## Rhodotorula toruloides 3-ketoacyl-coA thiolase peroxisomal A (RHTO_07118)

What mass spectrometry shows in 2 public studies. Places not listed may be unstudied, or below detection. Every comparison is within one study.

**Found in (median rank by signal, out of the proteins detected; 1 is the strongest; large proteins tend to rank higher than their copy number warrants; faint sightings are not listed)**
- cultured cells [#710 of 3000 (2 studies, 600 to 820)]

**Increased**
- xylose vs glucose as sole carbon source — Rhodotorula toruloides CBS 14 cells grown in batch bioreactor cultures under nitrogen limitation — 1.7-fold (n=3)
- 120 h stationary phase vs 48 h exponential phase — Rhodotorula toruloides cells grown on xylose in batch bioreactors — 1.7-fold (n=3)
- 168 h late stationary phase vs 48 h exponential phase — Rhodotorula toruloides cells grown on xylose in batch bioreactors — 2-fold (n=3)

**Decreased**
- adapted strain with 20 mmol/L H2O2 (171 h) vs parental strain without H2O2 (168 h), both in late stationary phase — Rhodotorula toruloides cells grown on xylose in batch bioreactors — 3-fold (n=3)